**CHMP1A – ESCRT-related protein CHMP1A, Arabidopsis thaliana**

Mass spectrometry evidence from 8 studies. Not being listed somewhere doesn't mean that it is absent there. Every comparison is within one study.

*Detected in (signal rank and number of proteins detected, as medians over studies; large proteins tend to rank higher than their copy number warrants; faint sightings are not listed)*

* whole plant: #3900 of 10000 (1 study)
* seedling: #3000 of 5000 (3 studies, 2200 to 3200)
* root: #4700 of 7800 (2 studies, 4600 to 4800)

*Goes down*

* whole seedlings of Arabidopsis thaliana Col-0 grown 3 days in the dark; 72 h white light vs 0 h (etiolated): 2.2× (n=3)
* Arabidopsis thaliana plants; nitrogen starvation vs control with nitrogen, in atg5 knockout: quantified only in atg5 control (n=4)

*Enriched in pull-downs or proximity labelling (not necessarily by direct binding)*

* streptavidin pull-downs from 7-day-old Arabidopsis thaliana seedlings expressing TurboID-Venus-ROP6 vs streptavidin pull-downs from 7-day-old Arabidopsis thaliana seedlings expressing TurboID-YFP; TurboID-ROP6 pull-down vs TurboID-YFP alone, both mock-treated: 4.6× (n=3)